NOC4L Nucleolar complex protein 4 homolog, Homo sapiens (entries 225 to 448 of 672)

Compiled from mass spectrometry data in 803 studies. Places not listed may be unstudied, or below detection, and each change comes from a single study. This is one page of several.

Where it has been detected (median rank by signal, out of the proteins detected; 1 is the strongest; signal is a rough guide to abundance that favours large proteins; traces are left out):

  HEL cells — no. 2200 of 5500 (1 study)
  A-498 cells — no. 2600 of 7400 (1 study)
  BT-20 cells — no. 2700 of 8100 (1 study)
  umbilical vein endothelial cells — no. 2300 of 5900 (3 studies, 920 to 2500)
  Expi293F cells — no. 1800 of 3400 (1 study)
  MOLT-4 cells — no. 2300 of 5600 (2 studies, 1900 to 2600)
  LNCaP AI cells — no. 2500 of 6700 (1 study)
  Burkitt lymphoma tumor — no. 2100 of 4900 (1 study)
  Calu-3 cells — no. 2600 of 7400 (2 studies, 1800 to 3500)
  LNCaP cells — no. 2400 of 6100 (6 studies, 1200 to 3000)
  iPSC-derived neurons — no. 2500 of 6900 (5 studies, 2100 to 4700)
  NCI-H292 cells — no. 1400 of 2000 (1 study)
  SK-OV-3 cells — no. 2100 of 4800 (1 study)
  VCaP cells — no. 2400 of 6300 (2 studies, 1600 to 3300)
  iPSC-derived myoblasts — no. 2300 of 5700 (1 study)
  NB1 cells — no. 2900 of 8300 (2 studies, 2700 to 3000)
  glioma stem cells — no. 2900 of 8500 (2 studies, 2100 to 3700)
  DLD-1 cells — no. 1900 of 3800 (9 studies, middle half 1600 to 2200)
  OMM2.3 cells — no. 1800 of 3300 (1 study)
  lentoid bodies — no. 2900 of 8700 (1 study)
  IMR-32 cells — no. 1800 of 3200 (1 study)
  EGI-1 cells — no. 2400 of 5800 (1 study)
  PNT1A cells — no. 2300 of 5300 (1 study)
  A2780 cells — no. 2700 of 7300 (3 studies, 2000 to 3300)
  SW1990 cells — no. 2700 of 7000 (1 study)
  neural stem cells — no. 2900 of 8400 (2 studies, 2800 to 3100)
  mobilized peripheral blood CD34+ cells — no. 2900 of 8300 (1 study)
  triple-negative breast cancer cells — no. 1500 of 2300 (1 study)
  T2 cells — no. 2200 of 4700 (1 study)
  2102Ep cells — no. 1800 of 3200 (1 study)
  MCF7-TR cells — no. 1800 of 3100 (1 study)
  H4 cells — no. 2300 of 5100 (1 study)
  THP-1 cells — no. 2500 of 5900 (12 studies, middle half 2000 to 2800)
  Panc-1 cells — no. 2700 of 6600 (5 studies, 2100 to 3600)
  diffuse intrinsic pontine glioma cells — no. 1700 of 2600 (1 study)
  SW480 and SW620 cells — no. 2000 of 3700 (1 study)
  SW48 cells — no. 1900 of 3400 (1 study)
  ovarian clear cell carcinoma cells — no. 2600 of 6100 (1 study)
  iPSC-derived endothelial cells — no. 2700 of 6700 (1 study)
  KBM-7 cells — no. 2900 of 7500 (1 study)
  keratinocytes — no. 2100 of 4000 (3 studies, 1800 to 2100)
  proximal tubular epithelial cells — no. 2600 of 6400 (1 study)
  NCI-H2030 cells — no. 2500 of 5600 (2 studies, 2200 to 2700)
  imBMEP-A cells — no. 2000 of 3500 (1 study)
  H9 embryonic stem cells — no. 2200 of 4600 (1 study)
  Ewing sarcoma cells — no. 2900 of 7300 (1 study)
  brain endothelial cells — no. 3100 of 8500 (1 study)
  LM3 cells — no. 2400 of 5300 (1 study)
  PC-3 and PC-3M cells — no. 1700 of 2600 (1 study)
  AML cells — no. 2600 of 5800 (4 studies, 970 to 3400)
  OCI-Ly1 cells — no. 3000 of 7900 (1 study)
  A549 cells (Homo sapiens with Simian adenovirus Y25 with Severe acute respiratory syndrome coronavirus 2) — no. 2700 of 6400 (1 study)
  valve interstitial cells — no. 3000 of 7600 (1 study)
  neuroblastoma cells — no. 2100 of 3800 (1 study)
  T-ALL cells — no. 2400 of 4800 (2 studies, 1400 to 3300)
  RC-K8 cells — no. 3000 of 7800 (1 study)
  pelvis bone marrow — no. 2500 of 5500 (1 study)
  lymphoblastoid cells — no. 2100 of 3600 (2 studies, 1500 to 2600)
  WPMY-1 cells — no. 1900 of 3100 (1 study)
  COR-L24 cells — no. 3200 of 8500 (1 study)
  neural progenitor cells — no. 2900 of 7300 (3 studies, 2000 to 3000)
  bone marrow mesenchymal stem cells — no. 2600 of 5500 (2 studies, 2400 to 2700)
  BT-474 cells — no. 2700 of 6100 (3 studies, 1400 to 3600)
  T47D cells — no. 2600 of 5900 (3 studies, 1200 to 2800)
  HFF-1 cells — no. 2900 of 7200 (2 studies, 2100 to 3800)
  WaGa cells (Homo sapiens with Merkel cell polyomavirus) — no. 2200 of 4200 (1 study)
  SKOV3-IP1 cells — no. 2800 of 6300 (1 study)
  AGS cells — no. 2500 of 5300 (3 studies, 2500 to 2600)
  CD34+ hematopoietic stem/progenitor cells — no. 2900 of 7000 (1 study)
  kidney endothelial cells — no. 3200 of 8500 (1 study)
  colorectal cancer organoids — no. 2800 of 6300 (2 studies, 2300 to 3300)
  Caki-1 cells — no. 2100 of 3400 (1 study)
  SK-HEP-1 cells — no. 2100 of 3600 (1 study)
  hCMEC/D3 cells — no. 2600 of 5500 (2 studies, 1400 to 3900)
  Ewing sarcoma xenograft tumors (Homo sapiens with Mus musculus) — no. 2700 of 5600 (1 study)
  memory T cells — no. 2600 of 5500 (1 study)
  Capan-2 cells — no. 2500 of 4900 (1 study)
  H1792 cells — no. 1900 of 2900 (1 study)
  AC16 cells — no. 2900 of 6500 (2 studies, 2500 to 3300)
  OKF6/TERT1 cells — no. 2300 of 4100 (1 study)
  brain microvascular endothelial cells — no. 2500 of 4900 (5 studies, 2300 to 3600)
  SiHa cells (Homo sapiens with Human papillomavirus type 16) — no. 2300 of 3900 (1 study)
  MUTZ-3 cells — no. 2400 of 4200 (1 study)
  fibroblasts — no. 3100 of 7300 (3 studies, 1900 to 4700)
  LPS141 cells — no. 3000 of 6600 (1 study)
  BxPC-3 cells — no. 2100 of 3400 (2 studies)
  RPMI-8226 cells — no. 2900 of 6200 (2 studies)
  mesenchymal stem cells — no. 3100 of 6900 (2 studies, 2400 to 3700)
  induced neurons — no. 3200 of 7600 (3 studies, 1700 to 4000)
  MDA-MB-468 cells — no. 3000 of 6700 (3 studies, 1200 to 3100)
  EA.hy926 cells — no. 3300 of 7900 (2 studies, 2500 to 4100)
  ERα-CALUX cells — no. 2600 of 4700 (1 study)
  BT40 cells — no. 2500 of 4600 (1 study)
  leukemic stem/progenitor cells — no. 3300 of 7800 (1 study)
  P12-ICHIKAWA cells — no. 2200 of 3300 (1 study)
  HUVEC — no. 3000 of 6500 (5 studies, 2000 to 3500)
  U251 cells — no. 3000 of 6600 (2 studies, 2700 to 3400)
  ACHN cells — no. 2200 of 3400 (1 study)
  activated CD4+ T cells — no. 2200 of 3400 (1 study)
  MCF7 and T47D cells — no. 3200 of 7400 (1 study)
  pericytes — no. 3000 of 6500 (1 study)
  peripheral blood leukocytes — no. 2400 of 4100 (1 study)
  iPSC-derived astrocytes — no. 3100 of 6800 (3 studies, 2900 to 4300)
  conventional CD4+ T cells — no. 2100 of 3000 (1 study)
  lung endothelial cells — no. 3500 of 8500 (1 study)
  blastocyst — no. 2900 of 5800 (1 study)
  osteoblasts — no. 3200 of 7100 (1 study)
  HLE-B3 cells — no. 2600 of 4600 (1 study)
  A1847 cells — no. 2500 of 4400 (1 study)
  SCC-25 cells — no. 2200 of 3300 (1 study)
  BJ-5ta cells — no. 3100 of 6400 (1 study)
  Hs 578T cells — no. 2900 of 5600 (2 studies, 2600 to 3100)
  aortic endothelial cells — no. 3500 of 8600 (1 study)
  CD3+ T cells — no. 2100 of 3100 (1 study)
  C-28/I2 cells — no. 2400 of 3800 (1 study)
  MM.1S cells — no. 3100 of 6400 (6 studies, 1700 to 3800)
  CHME3 cells — no. 2400 of 3800 (1 study)
  regulatory T cells — no. 2100 of 3100 (1 study)
  HEK293A cells — no. 2600 of 4400 (1 study)
  dermal microvascular endothelial cells — no. 3200 of 6700 (2 studies, 3100 to 3200)
  cholangiocytes — no. 3400 of 7500 (1 study)
  MOLT-16 cells — no. 2300 of 3400 (1 study)
  IMR-90 cells — no. 3400 of 7500 (1 study)
  EBC-1 cells — no. 3300 of 7100 (1 study)
  lung adenocarcinoma cells — no. 3300 of 7100 (2 studies, 1500 to 5100)
  bone marrow mesenchymal progenitor cells — no. 2300 of 3500 (1 study)
  bronchial epithelial cells — no. 2900 of 5500 (1 study)
  iPSC-derived cardioids — no. 2700 of 4600 (1 study)
  induced hepatocytes — no. 3000 of 5900 (1 study)
  articular chondrocytes — no. 3400 of 7200 (1 study)
  cancer cell lines — no. 3300 of 6900 (2 studies, 3200 to 3500)
  HCCLM3 cells — no. 3100 of 5800 (1 study)
  SK-MEL-239 cells — no. 2800 of 4700 (1 study)
  SaOS-2 cells — no. 3000 of 5400 (2 studies, 2500 to 3400)
  C3A cells — no. 2400 of 3400 (1 study)
  liver — no. 3400 of 7000 (2 studies, 1600 to 5200)
  THP-1 macrophages (Homo sapiens with Vaccinia virus) — no. 3400 of 7200 (1 study)
  T cells — no. 2600 of 4200 (4 studies, 1400 to 3200)
  trophoblast stem cells — no. 2900 of 5200 (2 studies, 2800 to 3100)
  NCI-H660 cells — no. 4000 of 9500 (1 study)
  cancer-associated fibroblasts — no. 3400 of 6700 (2 studies, 2600 to 4100)
  NCI-H23 cells — no. 3200 of 6100 (2 studies, 2100 to 4300)
  MFM223 and MDA-MB-231 cells — no. 3400 of 6900 (1 study)
  liver endothelial cells — no. 3800 of 8400 (1 study)
  dermal lymphatic endothelial cells — no. 2800 of 4600 (1 study)
  skin tumor — no. 3400 of 6500 (1 study)
  KM12L4a cells — no. 3100 of 5600 (1 study)
  ARPE-19 cells — no. 3400 of 6600 (2 studies, 3200 to 3600)
  bronchial epithelial cells (Homo sapiens with Severe acute respiratory syndrome-related coronavirus) — no. 3100 of 5400 (1 study)
  organotypic epidermis — no. 3400 of 6700 (1 study)
  OVCAR-8 cells — no. 3400 of 6300 (2 studies, 2900 to 3800)
  WM239A cells — no. 3600 of 7200 (1 study)
  GSC456 glioblastoma stem cells — no. 3500 of 7000 (1 study)
  bronchial epithelial cells (Homo sapiens with Severe acute respiratory syndrome coronavirus 2) — no. 3100 of 5400 (1 study)
  medulloblastoma — no. 3700 of 7700 (2 studies, 3500 to 3900)
  neurons — no. 3200 of 5800 (1 study)
  hepatic stellate cells — no. 3400 of 6400 (1 study)
  A549 cells (Homo sapiens with Severe acute respiratory syndrome coronavirus 2) — no. 2700 of 4100 (4 studies, 1500 to 4100)
  ES-2 cells — no. 3000 of 4800 (1 study)
  cardiac endothelial cells — no. 3900 of 8400 (1 study)
  NCI-H929 cells — no. 4000 of 8500 (1 study)
  143B cells — no. 2900 of 4500 (1 study)
  KGN cells — no. 2800 of 4100 (1 study)
  colon organoids — no. 3700 of 7500 (1 study)
  CD4+ CAR-T cells — no. 3100 of 5100 (1 study)
  double-positive cells — no. 3300 of 5800 (1 study)
  placenta barrier model — no. 3700 of 7000 (1 study)
  medulloblastoma tumor — no. 4000 of 8300 (1 study)
  blood outgrowth endothelial cells — no. 4000 of 8300 (1 study)
  RCC4 cells — no. 3500 of 6300 (1 study)
  skull bone marrow — no. 2900 of 4300 (1 study)
  exocrine pancreas — no. 3600 of 6700 (1 study)
  melanoma — no. 3800 of 7400 (2 studies, 2800 to 4800)
  breast tumor — no. 3400 of 5700 (2 studies, 2600 to 4100)
  colorectal tumor — no. 4000 of 8000 (2 studies, 3000 to 5100)
  RPE1 cells — no. 3000 of 4600 (3 studies, 1900 to 3100)
  cerebral organoids — no. 3600 of 6500 (4 studies, 2700 to 5000)
  kidney organoids — no. 2900 of 4200 (1 study)
  HaCaT cells (Homo sapiens with Human alphaherpesvirus 1) — no. 3400 of 5800 (1 study)
  CD4+CCR6+ T cells — no. 3200 of 5000 (1 study)
  pericytes (Homo sapiens with Human immunodeficiency virus 1 with Severe acute respiratory syndrome coronavirus 2) — no. 3700 of 6500 (1 study)
  HFFF-TERT fibroblasts (Homo sapiens with Human betaherpesvirus 5) — no. 3600 of 6200 (1 study)
  head and neck squamous cell carcinoma tumor — no. 4400 of 9200 (1 study)
  BT-549 cells — no. 3900 of 7200 (2 studies, 3500 to 4400)
  iPSC-derived neural cells — no. 4200 of 8300 (1 study)
  MD55A3 cells — no. 4100 of 7700 (1 study)
  astrocytes — no. 3500 of 5600 (1 study)
  craniopharyngioma — no. 3400 of 5300 (1 study)
  skin organoid epidermis — no. 3900 of 7100 (1 study)
  IGROV1 cells — no. 3300 of 5200 (1 study)
  iPSC-derived midbrain progenitor cells — no. 3800 of 6700 (1 study)
  HFFF-TERT fibroblasts (Homo sapiens with human cytomegalovirus) — no. 3600 of 5800 (1 study)
  pericytes (Homo sapiens with Severe acute respiratory syndrome coronavirus 2) — no. 3800 of 6500 (1 study)
  iPSC-derived macrophages — no. 4500 of 9100 (1 study)
  THP-1 macrophages — no. 3500 of 5600 (4 studies, 2600 to 3800)
  dermal fibroblasts — no. 3800 of 6400 (3 studies, 3700 to 5100)
  fibroblasts (Homo sapiens with human cytomegalovirus) — no. 3900 of 6600 (1 study)
  AMO-1 cells — no. 3400 of 5300 (1 study)
  hepatocytes — no. 3400 of 5100 (3 studies, 2800 to 3600)
  foreskin fibroblasts — no. 4500 of 9000 (1 study)
  LGG275 astrocytoma cells — no. 3500 of 5300 (1 study)
  pelvis — no. 3600 of 5400 (1 study)
  endothelial colony forming cells — no. 4500 of 8300 (1 study)
  JJN-3 cells — no. 4500 of 8400 (1 study)
  HFFF-TERT fibroblasts (Homo sapiens with Vaccinia virus) — no. 4100 of 6900 (2 studies, 3800 to 4400)
  HFFF-TERT fibroblasts — no. 4100 of 6900 (2 studies, 3800 to 4400)
  astrocytes (Homo sapiens with Human immunodeficiency virus 1 with Severe acute respiratory syndrome coronavirus 2) — no. 3700 of 5600 (1 study)
  HFFF2 cells (Homo sapiens with Human betaherpesvirus 5) — no. 4100 of 6800 (1 study)
  microglia — no. 4300 of 7200 (1 study)
  Merkel cell carcinoma xenograft tumor (Homo sapiens with Mus musculus) — no. 5300 of 11000 (1 study)
  lung — no. 5100 of 9800 (2 studies, 4200 to 5900)
  peripheral blood mononuclear cells — no. 4100 of 6300 (3 studies, 4000 to 4500)
  A549-hACE2 cells (Homo sapiens with Severe acute respiratory syndrome coronavirus 2) — no. 4200 of 6700 (1 study)
  A549-hACE2 cells — no. 4200 of 6700 (1 study)
  pancreas — no. 4100 of 6200 (1 study)
  vertebra — no. 3900 of 5700 (1 study)
  liver metastasis — no. 4400 of 7000 (1 study)
  prostate cancer organoids — no. 4400 of 7100 (1 study)
  iPSC-derived neuronal cells — no. 4600 of 7600 (1 study)
  midbrain organoids — no. 4200 of 6300 (1 study)
  telencephalic organoids — no. 4100 of 5900 (1 study)
  jejunal mucosa — no. 4300 of 6400 (1 study)
  fibroblasts (Homo sapiens with Murine respirovirus) — no. 4700 of 7300 (1 study)
  DAOY cells — no. 4700 of 7000 (1 study)